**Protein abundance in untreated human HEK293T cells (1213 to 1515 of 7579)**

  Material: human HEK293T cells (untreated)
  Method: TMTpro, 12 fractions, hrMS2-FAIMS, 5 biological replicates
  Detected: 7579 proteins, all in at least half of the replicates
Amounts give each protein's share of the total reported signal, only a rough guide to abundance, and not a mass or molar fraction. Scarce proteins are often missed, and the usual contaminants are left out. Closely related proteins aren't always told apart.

| rank | gene name | accession | description | share (%) |
| --- | --- | --- | --- | --- |
| 1213 | DDX56 | Q9NY93 | Probable ATP-dependent RNA helicase DDX56 | 0.021 |
| 1214 | MICALL1 | Q8N3F8 | MICAL-like protein 1 | 0.021 |
| 1215 | MAX | P61244 | Protein max | 0.021 |
| 1216 | PPIH | O43447 | Peptidyl-prolyl cis-trans isomerase H | 0.021 |
| 1217 | NSDHL | Q15738 | Sterol-4-alpha-carboxylate 3-dehydrogenase, decarboxylating | 0.021 |
| 1218 | NCAPG | Q9BPX3 | Condensin complex subunit 3 | 0.021 |
| 1219 | EFHD2 | Q96C19 | EF-hand domain-containing protein D2 | 0.021 |
| 1220 | RPF2 | Q9H7B2 | Ribosome production factor 2 homolog | 0.021 |
| 1221 | HSPBP1 | Q9NZL4 | Hsp70-binding protein 1 | 0.021 |
| 1222 | DLGAP5 | Q15398 | Disks large-associated protein 5 | 0.021 |
| 1223 | NSRP1 | Q9H0G5 | Nuclear speckle splicing regulatory protein 1 | 0.021 |
| 1224 | ELOB | Q15370 | Elongin-B | 0.02 |
| 1225 | MTHFD1L | Q6UB35 | Monofunctional C1-tetrahydrofolate synthase, mitochondrial | 0.02 |
| 1226 | WDR48 | Q8TAF3 | WD repeat-containing protein 48 | 0.02 |
| 1227 | SUCLG2 | Q96I99 | Succinate--CoA ligase [GDP-forming] subunit beta, mitochondrial | 0.02 |
| 1228 | GRIPAP1 | Q4V328 | GRIP1-associated protein 1 | 0.02 |
| 1229 | CUL3 | Q13618 | Cullin-3 | 0.02 |
| 1230 | TARS2 | Q9BW92 | Threonine--tRNA ligase, mitochondrial | 0.02 |
| 1231 | TFRC | P02786 | Transferrin receptor protein 1 | 0.02 |
| 1232 | DTNBP1 | Q96EV8 | Dysbindin | 0.02 |
| 1233 | ARID4B | Q4LE39 | AT-rich interactive domain-containing protein 4B | 0.02 |
| 1234 | CDK4 | P11802 | Cyclin-dependent kinase 4 | 0.02 |
| 1235 | ATP1A1 | P05023 | Sodium/potassium-transporting ATPase subunit alpha-1 | 0.02 |
| 1236 | AIMP2 | Q13155 | Aminoacyl tRNA synthase complex-interacting multifunctional protein 2 | 0.02 |
| 1237 | GTF2E2 | P29084 | Transcription initiation factor IIE subunit beta | 0.02 |
| 1238 | ACAT2 | Q9BWD1 | Acetyl-CoA acetyltransferase, cytosolic | 0.02 |
| 1239 | NCOA5 | Q9HCD5 | Nuclear receptor coactivator 5 | 0.02 |
| 1240 | EIF4A1 | P60842 | Eukaryotic initiation factor 4A-I | 0.02 |
| 1241 | PUM1 | Q14671 | Pumilio homolog 1 | 0.02 |
| 1242 | BRD2 | P25440 | Bromodomain-containing protein 2 | 0.02 |
| 1243 | CDV3 | Q9UKY7 | Protein CDV3 homolog | 0.02 |
| 1244 | USP16 | Q9Y5T5 | Ubiquitin carboxyl-terminal hydrolase 16 | 0.02 |
| 1245 | PITRM1 | Q5JRX3 | Presequence protease, mitochondrial | 0.02 |
| 1246 | AKR1A1 | P14550 | Aldo-keto reductase family 1 member A1 | 0.02 |
| 1247 | GLYR1 | Q49A26 | Cytokine-like nuclear factor N-PAC | 0.02 |
| 1248 | AK1 | P00568 | Adenylate kinase isoenzyme 1 | 0.02 |
| 1249 | RPL37A | P61513 | Large ribosomal subunit protein eL43 | 0.02 |
| 1250 | PRPSAP1 | Q14558 | Phosphoribosyl pyrophosphate synthase-associated protein 1 | 0.02 |
| 1251 | PAPOLA | P51003 | Poly(A) polymerase alpha | 0.02 |
| 1252 | PPAT | Q06203 | Amidophosphoribosyltransferase | 0.02 |
| 1253 | HDGFL2 | Q7Z4V5 | Hepatoma-derived growth factor-related protein 2 | 0.02 |
| 1254 | DLD | P09622 | Dihydrolipoyl dehydrogenase, mitochondrial | 0.02 |
| 1255 | CCDC110 | Q8TBZ0 | Coiled-coil domain-containing protein 110 | 0.02 |
| 1256 | UIMC1 | Q96RL1 | BRCA1-A complex subunit RAP80 | 0.02 |
| 1257 | YME1L1 | Q96TA2 | ATP-dependent zinc metalloprotease YME1L1 | 0.02 |
| 1258 | YWHAB | P31946 | 14-3-3 protein beta/alpha | 0.02 |
| 1259 | SLU7 | O95391 | Pre-mRNA-splicing factor SLU7 | 0.02 |
| 1260 | NOC3L | Q8WTT2 | Nucleolar complex protein 3 homolog | 0.02 |
| 1261 | ATP2A2 | P16615 | Sarcoplasmic/endoplasmic reticulum calcium ATPase 2 | 0.02 |
| 1262 | MAT2A | P31153 | S-adenosylmethionine synthase isoform type-2 | 0.02 |
| 1263 | EXOSC7 | Q15024 | Exosome complex component RRP42 | 0.02 |
| 1264 | ACTL6A | O96019 | Actin-like protein 6A | 0.02 |
| 1265 | KPNA4 | O00629 | Importin subunit alpha-3 | 0.02 |
| 1266 | ARPP19 | P56211 | cAMP-regulated phosphoprotein 19 | 0.02 |
| 1267 | NSD2 | O96028 | Histone-lysine N-methyltransferase NSD2 | 0.02 |
| 1268 | MKI67 | P46013 | Proliferation marker protein Ki-67 | 0.02 |
| 1269 | ARFGAP2 | Q8N6H7 | ADP-ribosylation factor GTPase-activating protein 2 | 0.02 |
| 1270 | JMJD6 | Q6NYC1 | Bifunctional arginine demethylase and lysyl-hydroxylase JMJD6 | 0.02 |
| 1271 | CTR9 | Q6PD62 | RNA polymerase-associated protein CTR9 homolog | 0.02 |
| 1272 | EIF3L | Q9Y262 | Eukaryotic translation initiation factor 3 subunit L | 0.02 |
| 1273 | TFAM | Q00059 | Transcription factor A, mitochondrial | 0.02 |
| 1274 | BICD2 | Q8TD16 | Protein bicaudal D homolog 2 | 0.02 |
| 1275 | PPP1R2 | P41236 | Protein phosphatase inhibitor 2 | 0.02 |
| 1276 | MKRN2 | Q9H000 | E3 ubiquitin-protein ligase makorin-2 | 0.02 |
| 1277 | LMO7 | Q8WWI1 | LIM domain only protein 7 | 0.02 |
| 1278 | ERCC6L | Q2NKX8 | DNA excision repair protein ERCC-6-like | 0.02 |
| 1279 | EWSR1 | Q01844 | RNA-binding protein EWS | 0.02 |
| 1280 | PYGB | P11216 | Glycogen phosphorylase, brain form | 0.02 |
| 1281 | TIMM13 | Q9Y5L4 | Mitochondrial import inner membrane translocase subunit Tim13 | 0.02 |
| 1282 | RO60 | P10155 | RNA-binding protein RO60 | 0.02 |
| 1283 | AAMP | Q13685 | Angio-associated migratory cell protein | 0.02 |
| 1284 | TXNRD1 | Q16881 | Thioredoxin reductase 1, cytoplasmic | 0.019 |
| 1285 | PRMT1 | Q99873 | Protein arginine N-methyltransferase 1 | 0.019 |
| 1286 | LSM8 | O95777 | U6 snRNA-associated Sm-like protein LSm8 | 0.019 |
| 1287 | AP3D1 | O14617 | AP-3 complex subunit delta-1 | 0.019 |
| 1288 | CAPZB | P47756 | F-actin-capping protein subunit beta | 0.019 |
| 1289 | ADK | P55263 | Adenosine kinase | 0.019 |
| 1290 | RFC1 | P35251 | Replication factor C subunit 1 | 0.019 |
| 1291 | RPS15 | P62841 | Small ribosomal subunit protein uS19 | 0.019 |
| 1292 | PCF11 | O94913 | Pre-mRNA cleavage complex 2 protein Pcf11 | 0.019 |
| 1293 | SRSF9 | Q13242 | Serine/arginine-rich splicing factor 9 | 0.019 |
| 1294 | ASRGL1 | Q7L266 | Isoaspartyl peptidase/L-asparaginase | 0.019 |
| 1295 | PYCR2 | Q96C36 | Pyrroline-5-carboxylate reductase 2 | 0.019 |
| 1296 | VPS4A | Q9UN37 | Vacuolar protein sorting-associated protein 4A | 0.019 |
| 1297 | COPS5 | Q92905 | COP9 signalosome complex subunit 5 | 0.019 |
| 1298 | RBM5 | P52756 | RNA-binding protein 5 | 0.019 |
| 1299 | UAP1 | Q16222 | UDP-N-acetylhexosamine pyrophosphorylase | 0.019 |
| 1300 | MYEF2 | A0A0A0MR39 | Myelin expression factor 2 | 0.019 |
| 1301 | MRPS6 | P82932 | Small ribosomal subunit protein bS6m | 0.019 |
| 1302 | FKBP10 | Q96AY3 | Peptidyl-prolyl cis-trans isomerase FKBP10 | 0.019 |
| 1303 | CDK5RAP3 | Q96JB5 | CDK5 regulatory subunit-associated protein 3 | 0.019 |
| 1304 | OBSL1 | O75147 | Obscurin-like protein 1 | 0.019 |
| 1305 | GSTO1 | P78417 | Glutathione S-transferase omega-1 | 0.019 |
| 1306 | NUB1 | Q9Y5A7 | NEDD8 ultimate buster 1 | 0.019 |
| 1307 | TTC4 | O95801 | Tetratricopeptide repeat protein 4 | 0.019 |
| 1308 | MECR | Q9BV79 | Enoyl-[acyl-carrier-protein] reductase, mitochondrial | 0.019 |
| 1309 | CASP7 | P55210 | Caspase-7 | 0.019 |
| 1310 | DNM2 | P50570 | Dynamin-2 | 0.019 |
| 1311 | INTS3 | Q68E01 | Integrator complex subunit 3 | 0.019 |
| 1312 | TXNDC12 | O95881 | Thioredoxin domain-containing protein 12 | 0.019 |
| 1313 | HNRNPF | P52597 | Heterogeneous nuclear ribonucleoprotein F | 0.019 |
| 1314 | AMPD2 | Q01433 | AMP deaminase 2 | 0.019 |
| 1315 | HMGCS1 | Q01581 | Hydroxymethylglutaryl-CoA synthase, cytoplasmic | 0.019 |
| 1316 | AP2S1 | P53680 | AP-2 complex subunit sigma | 0.019 |
| 1317 | PSME3IP1 | Q9GZU8 | PSME3-interacting protein | 0.019 |
| 1318 | WDR18 | Q9BV38 | WD repeat-containing protein 18 | 0.019 |
| 1319 | DHX16 | O60231 | Pre-mRNA-splicing factor ATP-dependent RNA helicase DHX16 | 0.019 |
| 1320 | G6PD | P11413 | Glucose-6-phosphate 1-dehydrogenase | 0.019 |
| 1321 | PRCC | Q92733 | Proline-rich protein PRCC | 0.019 |
| 1322 | NCKAP1 | Q9Y2A7 | Nck-associated protein 1 | 0.019 |
| 1323 | POLR1E | Q9GZS1 | DNA-directed RNA polymerase I subunit RPA49 | 0.019 |
| 1324 | ELP1 | O95163 | Elongator complex protein 1 | 0.019 |
| 1325 | RPL8 | P62917 | Large ribosomal subunit protein uL2 | 0.019 |
| 1326 | NAA10 | P41227 | N-alpha-acetyltransferase 10 | 0.019 |
| 1327 | POLA1 | P09884 | DNA polymerase alpha catalytic subunit | 0.019 |
| 1328 | EIF3D | O15371 | Eukaryotic translation initiation factor 3 subunit D | 0.019 |
| 1329 | HMMR | O75330 | Hyaluronan mediated motility receptor | 0.019 |
| 1330 | TOP2A | P11388 | DNA topoisomerase 2-alpha | 0.019 |
| 1331 | CLINT1 | Q14677 | Clathrin interactor 1 | 0.019 |
| 1332 | PDCL3 | Q9H2J4 | Phosducin-like protein 3 | 0.019 |
| 1333 | HGS | O14964 | Hepatocyte growth factor-regulated tyrosine kinase substrate | 0.019 |
| 1334 | SFSWAP | Q12872 | Splicing factor, suppressor of white-apricot homolog | 0.019 |
| 1335 | PDXP | Q96GD0 | Chronophin | 0.019 |
| 1336 | STRN | O43815 | Striatin | 0.019 |
| 1337 | FOXK1 | P85037 | Forkhead box protein K1 | 0.019 |
| 1338 | MYDGF | Q969H8 | Myeloid-derived growth factor | 0.019 |
| 1339 | GOLGA2 | Q08379 | Golgin subfamily A member 2 | 0.019 |
| 1340 | ARHGEF7 | Q14155 | Rho guanine nucleotide exchange factor 7 | 0.019 |
| 1341 | PSME1 | Q06323 | Proteasome activator complex subunit 1 | 0.019 |
| 1342 | GPS1 | Q13098 | COP9 signalosome complex subunit 1 | 0.019 |
| 1343 | ZC3H4 | Q9UPT8 | Zinc finger CCCH domain-containing protein 4 | 0.019 |
| 1344 | VPS26A | O75436 | Vacuolar protein sorting-associated protein 26A | 0.019 |
| 1345 | MYO1C | O00159 | Unconventional myosin-Ic | 0.019 |
| 1346 | RBM4 | Q9BWF3 | RNA-binding protein 4 | 0.019 |
| 1347 | ILK | Q13418 | Scaffold protein ILK | 0.018 |
| 1348 | MAP7D2 | Q96T17 | MAP7 domain-containing protein 2 | 0.018 |
| 1349 | SMARCD1 | Q96GM5 | SWI/SNF-related matrix-associated actin-dependent regulator of chromatin subfamily D member 1 | 0.018 |
| 1350 | RABGEF1 | Q9UJ41 | Rab5 GDP/GTP exchange factor | 0.018 |
| 1351 | DCAF13 | Q9NV06 | DDB1- and CUL4-associated factor 13 | 0.018 |
| 1352 | SWAP70 | Q9UH65 | Switch-associated protein 70 | 0.018 |
| 1353 | APPL1 | Q9UKG1 | DCC-interacting protein 13-alpha | 0.018 |
| 1354 | ETFA | P13804 | Electron transfer flavoprotein subunit alpha, mitochondrial | 0.018 |
| 1355 | LARP4B | Q92615 | La-related protein 4B | 0.018 |
| 1356 | GEMIN5 | Q8TEQ6 | Gem-associated protein 5 | 0.018 |
| 1357 | CTTNBP2NL | Q9P2B4 | CTTNBP2 N-terminal-like protein | 0.018 |
| 1358 | ZNF318 | Q5VUA4 | Zinc finger protein 318 | 0.018 |
| 1359 | TRIM33 | Q9UPN9 | E3 ubiquitin-protein ligase TRIM33 | 0.018 |
| 1360 | NUP160 | Q12769 | Nuclear pore complex protein Nup160 | 0.018 |
| 1361 | RRM2B | Q7LG56 | Ribonucleoside-diphosphate reductase subunit M2 B | 0.018 |
| 1362 | CEP131 | Q9UPN4 | Centrosomal protein of 131 kDa | 0.018 |
| 1363 | MED4 | Q9NPJ6 | Mediator of RNA polymerase II transcription subunit 4 | 0.018 |
| 1364 | PTGES2 | Q9H7Z7 | Prostaglandin E synthase 2 | 0.018 |
| 1365 | NDUFAF2 | Q8N183 | NADH dehydrogenase [ubiquinone] 1 alpha subcomplex assembly factor 2 | 0.018 |
| 1366 | NCK1 | P16333 | SH2/SH3 adapter protein NCK1 | 0.018 |
| 1367 | RAD23B | P54727 | UV excision repair protein RAD23 homolog B | 0.018 |
| 1368 | MYBL2 | P10244 | Myb-related protein B | 0.018 |
| 1369 | STXBP3 | O00186 | Syntaxin-binding protein 3 | 0.018 |
| 1370 | DBNL | Q9UJU6 | Drebrin-like protein | 0.018 |
| 1371 | EIF1AD | Q8N9N8 | Probable RNA-binding protein EIF1AD | 0.018 |
| 1372 | PPP2R2A | P63151 | Serine/threonine-protein phosphatase 2A 55 kDa regulatory subunit B alpha isoform | 0.018 |
| 1373 | CSNK2A2 | P19784 | Casein kinase II subunit alpha' | 0.018 |
| 1374 | LRCH2 | Q5VUJ6 | Leucine-rich repeat and calponin homology domain-containing protein 2 | 0.018 |
| 1375 | MORF4L2 | Q15014 | Mortality factor 4-like protein 2 | 0.018 |
| 1376 | SLC25A11 | Q02978 | Mitochondrial 2-oxoglutarate/malate carrier protein | 0.018 |
| 1377 | KPNA1 | P52294 | Importin subunit alpha-5 | 0.018 |
| 1378 | LRBA | P50851 | Lipopolysaccharide-responsive and beige-like anchor protein | 0.018 |
| 1379 | CLIC4 | Q9Y696 | Chloride intracellular channel protein 4 | 0.018 |
| 1380 | TRIP4 | Q15650 | Activating signal cointegrator 1 | 0.018 |
| 1381 | TP53BP2 | Q13625 | Apoptosis-stimulating of p53 protein 2 | 0.018 |
| 1382 | AKR7A2 | O43488 | Aflatoxin B1 aldehyde reductase member 2 | 0.018 |
| 1383 | RECQL | P46063 | ATP-dependent DNA helicase Q1 | 0.018 |
| 1384 | DCAF1 | Q9Y4B6 | DDB1- and CUL4-associated factor 1 | 0.018 |
| 1385 | PPP6R3 | Q5H9R7 | Serine/threonine-protein phosphatase 6 regulatory subunit 3 | 0.018 |
| 1386 | EMC8 | O43402 | ER membrane protein complex subunit 8 | 0.018 |
| 1387 | PGLS | O95336 | 6-phosphogluconolactonase | 0.018 |
| 1388 | RBM42 | Q9BTD8 | RNA-binding protein 42 | 0.018 |
| 1389 | TBRG4 | Q969Z0 | FAST kinase domain-containing protein 4 | 0.018 |
| 1390 | ECPAS | Q5VYK3 | Proteasome adapter and scaffold protein ECM29 | 0.018 |
| 1391 | PHF6 | Q8IWS0 | PHD finger protein 6 | 0.018 |
| 1392 | RPRD1A | Q96P16 | Regulation of nuclear pre-mRNA domain-containing protein 1A | 0.018 |
| 1393 | ARID2 | Q68CP9 | AT-rich interactive domain-containing protein 2 | 0.018 |
| 1394 | ATP5F1E | P56381 | ATP synthase F(1) complex subunit epsilon, mitochondrial | 0.018 |
| 1395 | NOP2 | P46087 | 28S rRNA (cytosine(4447)-C(5))-methyltransferase | 0.018 |
| 1396 | SRFBP1 | Q8NEF9 | Serum response factor-binding protein 1 | 0.018 |
| 1397 | PPIL6 | Q8IXY8 | Probable inactive peptidyl-prolyl cis-trans isomerase-like 6 | 0.018 |
| 1398 | ESD | P10768 | S-formylglutathione hydrolase | 0.018 |
| 1399 | URB1 | O60287 | Nucleolar pre-ribosomal-associated protein 1 | 0.018 |
| 1400 | POLR3A | O14802 | DNA-directed RNA polymerase III subunit RPC1 | 0.018 |
| 1401 | THOC1 | Q96FV9 | THO complex subunit 1 | 0.018 |
| 1402 | ELAC2 | Q9BQ52 | Zinc phosphodiesterase ELAC protein 2 | 0.018 |
| 1403 | IMPA1 | P29218 | Inositol monophosphatase 1 | 0.018 |
| 1404 | PYCR1 | P32322 | Pyrroline-5-carboxylate reductase 1, mitochondrial | 0.018 |
| 1405 | NOP53 | Q9NZM5 | Ribosome biogenesis protein NOP53 | 0.018 |
| 1406 | DNAJC2 | Q99543 | DnaJ homolog subfamily C member 2 | 0.018 |
| 1407 | SIN3A | Q96ST3 | Paired amphipathic helix protein Sin3a | 0.018 |
| 1408 | ATAD3B | Q5T9A4 | ATPase family AAA domain-containing protein 3B | 0.018 |
| 1409 | YRDC | Q86U90 | Threonylcarbamoyl-AMP synthase | 0.018 |
| 1410 | EIF2D | P41214 | Eukaryotic translation initiation factor 2D | 0.018 |
| 1411 | RPL13A | P40429 | Large ribosomal subunit protein uL13 | 0.018 |
| 1412 | ZYX | Q15942 | Zyxin | 0.018 |
| 1413 | SRSF5 | Q13243 | Serine/arginine-rich splicing factor 5 | 0.018 |
| 1414 | STAG2 | Q8N3U4 | Cohesin subunit SA-2 | 0.018 |
| 1415 | UBR4 | Q5T4S7 | E3 ubiquitin-protein ligase UBR4 | 0.018 |
| 1416 | DFFA | O00273 | DNA fragmentation factor subunit alpha | 0.018 |
| 1417 | QNG1 | Q5T6V5 | Queuosine 5'-phosphate N-glycosylase/hydrolase | 0.018 |
| 1418 | TUBB6 | Q9BUF5 | Tubulin beta-6 chain | 0.018 |
| 1419 | RPN2 | P04844 | Dolichyl-diphosphooligosaccharide--protein glycosyltransferase subunit 2 | 0.018 |
| 1420 | THUMPD1 | Q9NXG2 | THUMP domain-containing protein 1 | 0.018 |
| 1421 | PSMB3 | P49720 | Proteasome subunit beta type-3 | 0.018 |
| 1422 | NDUFS1 | P28331 | NADH-ubiquinone oxidoreductase 75 kDa subunit, mitochondrial | 0.018 |
| 1423 | VPS36 | Q86VN1 | Vacuolar protein-sorting-associated protein 36 | 0.018 |
| 1424 | AP3B1 | O00203 | AP-3 complex subunit beta-1 | 0.018 |
| 1425 | UTP15 | Q8TED0 | U3 small nucleolar RNA-associated protein 15 homolog | 0.018 |
| 1426 | SUMO1 | P63165 | Small ubiquitin-related modifier 1 | 0.017 |
| 1427 | STRN3 | Q13033 | Striatin-3 | 0.017 |
| 1428 | CORO7 | P57737 | Coronin-7 | 0.017 |
| 1429 | SNX6 | Q9UNH7 | Sorting nexin-6 | 0.017 |
| 1430 | MAML1 | Q92585 | Mastermind-like protein 1 | 0.017 |
| 1431 | MBD3 | O95983 | Methyl-CpG-binding domain protein 3 | 0.017 |
| 1432 | SNRNP40 | Q96DI7 | U5 small nuclear ribonucleoprotein 40 kDa protein | 0.017 |
| 1433 | CHD1 | O14646 | Chromodomain-helicase-DNA-binding protein 1 | 0.017 |
| 1434 | SLIT2 | O94813 | Slit homolog 2 protein | 0.017 |
| 1435 | PDS5A | Q29RF7 | Sister chromatid cohesion protein PDS5 homolog A | 0.017 |
| 1436 | NUMB | P49757 | Protein numb homolog | 0.017 |
| 1437 | ACADM | P11310 | Medium-chain specific acyl-CoA dehydrogenase, mitochondrial | 0.017 |
| 1438 | EHMT2 | Q96KQ7 | Histone-lysine N-methyltransferase EHMT2 | 0.017 |
| 1439 | ORC5 | O43913 | Origin recognition complex subunit 5 | 0.017 |
| 1440 | CAPNS1 | P04632 | Calpain small subunit 1 | 0.017 |
| 1441 | HK2 | P52789 | Hexokinase-2 | 0.017 |
| 1442 | NUP88 | Q99567 | Nuclear pore complex protein Nup88 | 0.017 |
| 1443 | SNAPIN | O95295 | SNARE-associated protein Snapin | 0.017 |
| 1444 | GSS | P48637 | Glutathione synthetase | 0.017 |
| 1445 | VAMP2 | P63027 | Vesicle-associated membrane protein 2 | 0.017 |
| 1446 | SLC25A13 | Q9UJS0 | Electrogenic aspartate/glutamate antiporter SLC25A13, mitochondrial | 0.017 |
| 1447 | RBM17 | Q96I25 | Splicing factor 45 | 0.017 |
| 1448 | GSN | P06396 | Gelsolin | 0.017 |
| 1449 | SUZ12 | Q15022 | Polycomb protein SUZ12 | 0.017 |
| 1450 | PWP1 | Q13610 | Periodic tryptophan protein 1 homolog | 0.017 |
| 1451 | TPM4 | P67936 | Tropomyosin alpha-4 chain | 0.017 |
| 1452 | TYMS | P04818 | Thymidylate synthase | 0.017 |
| 1453 | MPHOSPH6 | Q99547 | M-phase phosphoprotein 6 | 0.017 |
| 1454 | DLST | P36957 | Dihydrolipoyllysine-residue succinyltransferase component of 2-oxoglutarate dehydrogenase complex, mitochondrial | 0.017 |
| 1455 | NIPBL | Q6KC79 | Nipped-B-like protein | 0.017 |
| 1456 | CYCS | P99999 | Cytochrome c | 0.017 |
| 1457 | UGDH | O60701 | UDP-glucose 6-dehydrogenase | 0.017 |
| 1458 | MAGED1 | Q9Y5V3 | Melanoma-associated antigen D1 | 0.017 |
| 1459 | MYL6 | P60660 | Myosin light polypeptide 6 | 0.017 |
| 1460 | PITPNA | Q00169 | Phosphatidylinositol transfer protein alpha isoform | 0.017 |
| 1461 | CBX5 | P45973 | Chromobox protein homolog 5 | 0.017 |
| 1462 | CTSD | P07339 | Cathepsin D | 0.017 |
| 1463 | LSM6 | P62312 | U6 snRNA-associated Sm-like protein LSm6 | 0.017 |
| 1464 | CHMP1B | Q7LBR1 | Charged multivesicular body protein 1b | 0.017 |
| 1465 | DIABLO | Q9NR28 | Diablo IAP-binding mitochondrial protein | 0.017 |
| 1466 | PTPRF | P10586 | Receptor-type tyrosine-protein phosphatase F | 0.017 |
| 1467 | CDK13 | Q14004 | Cyclin-dependent kinase 13 | 0.017 |
| 1468 | KIFBP | Q96EK5 | KIF-binding protein | 0.017 |
| 1469 | TXLNG | Q9NUQ3 | Gamma-taxilin | 0.017 |
| 1470 | RRP1 | P56182 | Ribosomal RNA processing protein 1 homolog A | 0.017 |
| 1471 | CPSF1 | Q10570 | Cleavage and polyadenylation specificity factor subunit 1 | 0.017 |
| 1472 | CORO1B | Q9BR76 | Coronin-1B | 0.017 |
| 1473 | CREBBP | Q92793 | CREB-binding protein | 0.017 |
| 1474 | TRNT1 | Q96Q11 | CCA tRNA nucleotidyltransferase 1, mitochondrial | 0.017 |
| 1475 | ZFHX4 | Q86UP3 | Zinc finger homeobox protein 4 | 0.017 |
| 1476 | ZPR1 | O75312 | Zinc finger protein ZPR1 | 0.017 |
| 1477 | FTO | Q9C0B1 | Alpha-ketoglutarate-dependent dioxygenase FTO | 0.017 |
| 1478 | RNMT | O43148 | mRNA cap guanine-N(7) methyltransferase | 0.017 |
| 1479 | EFL1 | Q7Z2Z2 | Elongation factor-like GTPase 1 | 0.017 |
| 1480 | ARPC5L | Q9BPX5 | Actin-related protein 2/3 complex subunit 5-like protein | 0.017 |
| 1481 | FKBP3 | Q00688 | Peptidyl-prolyl cis-trans isomerase FKBP3 | 0.017 |
| 1482 | KCTD12 | Q96CX2 | BTB/POZ domain-containing protein KCTD12 | 0.017 |
| 1483 | NUCKS1 | Q9H1E3 | Nuclear ubiquitous casein and cyclin-dependent kinase substrate 1 | 0.017 |
| 1484 | EIF2B3 | Q9NR50 | Translation initiation factor eIF2B subunit gamma | 0.017 |
| 1485 | HDAC2 | Q92769 | Histone deacetylase 2 | 0.017 |
| 1486 | POLR1B | Q9H9Y6 | DNA-directed RNA polymerase I subunit RPA2 | 0.017 |
| 1487 | AGO2 | Q9UKV8 | Protein argonaute-2 | 0.017 |
| 1488 | FUCA2 | Q9BTY2 | Plasma alpha-L-fucosidase | 0.017 |
| 1489 | CASK | O14936 | Peripheral plasma membrane protein CASK | 0.017 |
| 1490 | EPS15 | P42566 | Epidermal growth factor receptor substrate 15 | 0.017 |
| 1491 | DHX57 | Q6P158 | Putative ATP-dependent RNA helicase DHX57 | 0.017 |
| 1492 | THUMPD3 | Q9BV44 | tRNA (guanine(6)-N(2))-methyltransferase THUMP3 | 0.017 |
| 1493 | KIF2A | O00139 | Kinesin-like protein KIF2A | 0.017 |
| 1494 | ADRM1 | Q16186 | Proteasomal ubiquitin receptor ADRM1 | 0.017 |
| 1495 | ANKFY1 | Q9P2R3 | Rabankyrin-5 | 0.016 |
| 1496 | AP2M1 | Q96CW1 | AP-2 complex subunit mu | 0.016 |
| 1497 | ZNF687 | Q8N1G0 | Zinc finger protein 687 | 0.016 |
| 1498 | TAX1BP1 | Q86VP1 | Tax1-binding protein 1 | 0.016 |
| 1499 | KIF3A | Q9Y496 | Kinesin-like protein KIF3A | 0.016 |
| 1500 | CKS1B | P61024 | Cyclin-dependent kinases regulatory subunit 1 | 0.016 |
| 1501 | CDK5RAP2 | Q96SN8 | CDK5 regulatory subunit-associated protein 2 | 0.016 |
| 1502 | ZMYND8 | Q9ULU4 | MYND-type zinc finger-containing chromatin reader ZMYND8 | 0.016 |
| 1503 | NUP205 | Q92621 | Nuclear pore complex protein Nup205 | 0.016 |
| 1504 | PPAN | Q9NQ55 | Suppressor of SWI4 1 homolog | 0.016 |
| 1505 | FAM50A | Q14320 | Protein FAM50A | 0.016 |
| 1506 | CUX1 | P39880 | Homeobox protein cut-like 1 | 0.016 |
| 1507 | KLC2 | Q9H0B6 | Kinesin light chain 2 | 0.016 |
| 1508 | COA6 | Q5JTJ3 | Cytochrome c oxidase assembly factor 6 homolog | 0.016 |
| 1509 | SNRPB2 | P08579 | U2 small nuclear ribonucleoprotein B'' | 0.016 |
| 1510 | TECR | Q9NZ01 | Very-long-chain enoyl-CoA reductase | 0.016 |
| 1511 | ZNF207 | O43670 | BUB3-interacting and GLEBS motif-containing protein ZNF207 | 0.016 |
| 1512 | FAF1 | Q9UNN5 | FAS-associated factor 1 | 0.016 |
| 1513 | SRRM1 | Q8IYB3 | Serine/arginine repetitive matrix protein 1 | 0.016 |
| 1514 | RRAGD | Q9NQL2 | Ras-related GTP-binding protein D | 0.016 |
| 1515 | GRWD1 | Q9BQ67 | Glutamate-rich WD repeat-containing protein 1 | 0.016 |